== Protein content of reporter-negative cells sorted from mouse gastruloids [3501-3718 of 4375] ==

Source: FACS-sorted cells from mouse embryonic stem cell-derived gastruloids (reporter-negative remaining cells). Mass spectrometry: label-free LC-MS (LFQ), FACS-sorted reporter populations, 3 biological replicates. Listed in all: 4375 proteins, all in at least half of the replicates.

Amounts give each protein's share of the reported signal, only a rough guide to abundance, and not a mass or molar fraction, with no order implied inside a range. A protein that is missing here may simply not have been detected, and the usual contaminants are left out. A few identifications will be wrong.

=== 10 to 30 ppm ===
Bcar1 Breast cancer anti-estrogen resistance protein 1
Blvra Biliverdin reductase A
Cers5 Ceramide synthase 5
Dlgap4 Disks large-associated protein 4
Eif4e2 Eukaryotic translation initiation factor 4E type 2
Eloa Elongin-A
Glipr2 Golgi-associated plant pathogenesis-related protein 1
Hdhd5 Haloacid dehalogenase-like hydrolase domain-containing 5
Hook1 Protein Hook homolog 1
Ift27 Intraflagellar transport protein 27 homolog
Kgd4 Alpha-ketoglutarate dehydrogenase component 4
Lsm1 U6 snRNA-associated Sm-like protein LSm1
Maea E3 ubiquitin-protein transferase MAEA
Map7d2 MAP7 domain-containing protein 2
Mapkapk2 MAP kinase-activated protein kinase 2
Msl1 Male-specific lethal 1 homolog
Rpl37 Large ribosomal subunit protein eL37
Rps6kb1 Ribosomal protein S6 kinase beta-1
Sec14l2 SEC14-like protein 2
Stat3 Signal transducer and activator of transcription 3
Trappc12 Trafficking protein particle complex subunit 12
Usf1 Upstream stimulatory factor 1
Znf385a Zinc finger protein 385A
Znf598 E3 ubiquitin-protein ligase ZNF598

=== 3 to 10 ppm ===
2700097O09Rik Uncharacterized protein
5730455P16Rik Protein Njmu-R1
Abitram Protein Abitram
Actr5 Actin-related protein 5
Agap3 Arf-GAP with GTPase, ANK repeat and PH domain-containing protein 3
Arfgap1 ADP-ribosylation factor GTPase-activating protein 1
Arfrp1 ADP-ribosylation factor-related protein 1
Ascc1 Activating signal cointegrator 1 complex subunit 1
Ascc3 Activating signal cointegrator 1 complex subunit 3
Atg16l1 Autophagy-related protein 16-1
Atg7 Ubiquitin-like modifier-activating enzyme ATG7
Bag5 BAG family molecular chaperone regulator 5
Baiap2l1 BAR/IMD domain-containing adapter protein 2-like 1
Bcs1l Mitochondrial chaperone BCS1
Brca1 Breast cancer type 1 susceptibility protein homolog
Brd3 Bromodomain-containing protein 3
Brd8 Bromodomain-containing protein 8
Brms1l Breast cancer metastasis-suppressor 1-like protein
Capg Macrophage-capping protein
Ccz1 Vacuolar fusion protein CCZ1 homolog
Cdca7 Cell division cycle-associated protein 7
Cdk5 Cyclin-dependent kinase 5
Cdk6 Cyclin-dependent kinase 6
Cert1 Ceramide transfer protein
Cgn Cingulin
Ciao2b Cytosolic iron-sulfur assembly component 2B
Clptm1l Lipid scramblase CLPTM1L
Cog1 Conserved oligomeric Golgi complex subunit 1
Commd10 COMM domain-containing protein 10
Cyria CYFIP-related Rac1 interactor A
Ddx19b RNA helicase
Dhx35 Probable ATP-dependent RNA helicase DHX35
Dtd2 D-aminoacyl-tRNA deacylase 2
Elovl1 Very long chain fatty acid elongase 1
Emc10 ER membrane protein complex subunit 10
Erlin1 Erlin-1
Esyt2 Extended synaptotagmin-2
Fam32a Protein FAM32A
Gabpb1 GA-binding protein subunit beta-1
Gm2a Ganglioside GM2 activator
Gnaq Guanine nucleotide-binding protein G(q) subunit alpha
Golga5 Golgin subfamily A member 5
Gpkow G-patch domain and KOW motifs-containing protein
Greb1 Protein GREB1
Hira Protein HIRA
Hmgn1 Non-histone chromosomal protein HMG-14
Ikbkb Inhibitor of nuclear factor kappa-B kinase subunit beta
Itch E3 ubiquitin-protein ligase Itchy
Ivd Isovaleryl-CoA dehydrogenase, mitochondrial
Kcmf1 E3 ubiquitin-protein ligase KCMF1
Kdm4a Lysine-specific demethylase 4A
Kif18b Kinesin-like protein KIF18B
Kin DNA/RNA-binding protein KIN17
Klc4 Kinesin light chain 4
Leng8 Leukocyte receptor cluster member 8 homolog
Lias Lipoyl synthase, mitochondrial
Llgl2 LLGL scribble cell polarity complex component 2
Lman2l VIP36-like protein
Lmna Prelamin-A/C
Lrch2 Leucine-rich repeat and calponin homology domain-containing protein 2
Mapk7 Mitogen-activated protein kinase 7
Mavs Mitochondrial antiviral-signaling protein
Mcu Calcium uniporter protein, mitochondrial
Meaf6 Chromatin modification-related protein MEAF6
Med27 Mediator of RNA polymerase II transcription subunit 27
Med28 Mediator of RNA polymerase II transcription subunit 28
Med6 Mediator of RNA polymerase II transcription subunit 6
Men1 Menin
Mfge8 Lactadherin
Mkln1 Muskelin
Mmtag2 Multiple myeloma tumor-associated protein 2 homolog
Mrpl30 Large ribosomal subunit protein uL30m
Mrpl33 Large ribosomal subunit protein bL33m
Mrpl50 Large ribosomal subunit protein mL50
Mrps11 Small ribosomal subunit protein uS11m
Mtf2 Metal-response element-binding transcription factor 2
Mtnd4 NADH-ubiquinone oxidoreductase chain 4
Myo6 Unconventional myosin-VI
N4bp1 NEDD4-binding protein 1
Naglu Alpha-N-acetylglucosaminidase
Natd1 Protein NATD1
Nbas Neuroblastoma amplified sequence
Ncaph2 Condensin-2 complex subunit H2
Ncor2 Nuclear receptor corepressor 2
Ndufab1 Acyl carrier protein, mitochondrial
Ndufaf2 NADH dehydrogenase [ubiquinone] 1 alpha subcomplex assembly factor 2
Ndufb1 NADH dehydrogenase [ubiquinone] 1 beta subcomplex subunit 1
Nfatc2ip NFATC2-interacting protein
Nhlrc2 NHL repeat-containing protein 2
Niban2 Protein Niban 2
Nit1 Deaminated glutathione amidase
Nme3 Nucleoside diphosphate kinase 3
Nqo1 NAD(P)H dehydrogenase [quinone] 1
Nrde2 Nuclear exosome regulator NRDE2
Nsmce2 E3 SUMO-protein ligase NSE2
Nt5dc1 5'-nucleotidase domain-containing protein 1
Ntan1 Protein N-terminal asparagine amidohydrolase
Nubp1 Cytosolic Fe-S cluster assembly factor NUBP1
Nudt9 ADP-ribose pyrophosphatase, mitochondrial
P4ha2 Prolyl 4-hydroxylase subunit alpha-2
Pank3 Pantothenate kinase 3
Pard3 Partitioning defective 3 homolog
Pard6b Partitioning defective 6 homolog beta
Parva Alpha-parvin
Pcf11 Pre-mRNA cleavage complex 2 protein Pcf11
Pde5a cGMP-specific 3',5'-cyclic phosphodiesterase
Pex13 Peroxisomal membrane protein PEX13
Phc2 Polyhomeotic-like protein 2
Pi4ka Phosphatidylinositol 4-kinase alpha
Pisd Phosphatidylserine decarboxylase proenzyme, mitochondrial
Plekha5 Pleckstrin homology domain containing, family A member 5
Plekhf2 Pleckstrin homology domain-containing family F member 2
Plxna1 Plexin-A1
Pmm1 Phosphomannomutase 1
Pms1 PMS1 homolog 1, mismatch repair system component
Pnisr Arginine/serine-rich protein PNISR
Ppm1f Protein phosphatase 1F
Ppp3ca Protein phosphatase 3 catalytic subunit alpha
Prcc Papillary Renal Cell carcinoma (Translocation-associated)
Preb Guanine nucleotide-exchange factor SEC12
Prkcd Protein kinase C delta type
Prom1 Prominin-1
Ptpn12 Tyrosine-protein phosphatase non-receptor type 12
Pura Transcriptional activator protein Pur-alpha
Qser1 Glutamine and serine-rich protein 1
R3hcc1 R3H and coiled-coil domain-containing protein 1
Rab8b Ras-related protein Rab-8B
Rassf2 Ras association domain-containing protein 2
Rbm45 RNA-binding protein 45
Recql ATP-dependent DNA helicase Q1
Rfk Riboflavin kinase
Rhog Rho-related GTP-binding protein RhoG
Riox1 Ribosomal oxygenase 1
Rnf126 E3 ubiquitin-protein ligase RNF126
Rnf17 RING finger protein 17
Rpp25l Ribonuclease P protein subunit p25-like protein
Rrp36 Ribosomal RNA processing protein 36 homolog
Rwdd4 RWD domain-containing protein 4
Samd4b Protein Smaug homolog 2
Sde2 Splicing regulator SDE2
Sdhaf2 Succinate dehydrogenase assembly factor 2, mitochondrial
Shc1 SHC-transforming protein 1
Sinhcaf SIN3-HDAC complex-associated factor
Skt Sickle tail protein
Slc12a7 Solute carrier family 12 member 7
Slc1a5 Neutral amino acid transporter B(0)
Slc25a17 Peroxisomal membrane protein PMP34
Slc25a22/Slc25a18 Mitochondrial glutamate carrier 1
Slc27a3 Long-chain fatty acid transport protein 3
Slc35f2 Solute carrier family 35 member F2
Slc38a1 Sodium-coupled neutral amino acid symporter 1
Slc4a1ap Solute carrier family 4 (anion exchanger), member 1, adaptor protein
Smarcc2 SWI/SNF complex subunit SMARCC2
Smarcd2 SWI/SNF-related matrix-associated actin-dependent regulator of chromatin subfamily D member 2
Smim12 Small integral membrane protein 12
Smn1 Survival motor neuron protein
Smyd3 Histone-lysine N-methyltransferase SMYD3
Snapin SNARE-associated protein Snapin
Sp1 Transcription factor Sp1
Stk26 Serine/threonine-protein kinase 26
Tamm41 Phosphatidate cytidylyltransferase, mitochondrial
Tbk1 Serine/threonine-protein kinase TBK1
Tbpl1 TATA box-binding protein-like 1
Ten1 CST complex subunit TEN1
Tfap2c Transcription factor AP-2 gamma
Timm9 Mitochondrial import inner membrane translocase subunit Tim9
Tipin TIMELESS-interacting protein
Tjap1 Tight junction-associated protein 1
Tmem87a Transmembrane protein 87A
Tmem97 Sigma intracellular receptor 2
Trappc4 Trafficking protein particle complex subunit 4
Trappc5 Trafficking protein particle complex subunit 5
Trappc8 TPPC8 first Ig-like domain-containing protein
Trmt10a tRNA methyltransferase 10 homolog A
Trmt10c tRNA methyltransferase 10 homolog C
Tsc2 Tuberin
Tspan13 Tetraspanin-13
Ttc3 E3 ubiquitin-protein ligase TTC3
Tusc3 Dolichyl-diphosphooligosaccharide--protein glycosyltransferase subunit TUSC3
Txndc15 Thioredoxin domain-containing protein 15
Ube2h Ubiquitin-conjugating enzyme E2 H
Ubn2 Ubinuclein-2
Uri1 Unconventional prefoldin RPB5 interactor
Vamp8 Vesicle-associated membrane protein 8
Vezf1 Vascular endothelial zinc finger 1
Vps18 Vacuolar protein sorting-associated protein 18 homolog
Vps37b Vacuolar protein sorting-associated protein 37B
Vrk2 Serine/threonine-protein kinase VRK2
Xxylt1 Xyloside xylosyltransferase 1
Yeats4 YEATS domain-containing protein 4
Zmat2 Zinc finger matrin-type protein 2
Znf330 Zinc finger protein 330
Znf771 Zinc finger protein 771
Zng1 Zinc-regulated GTPase metalloprotein activator 1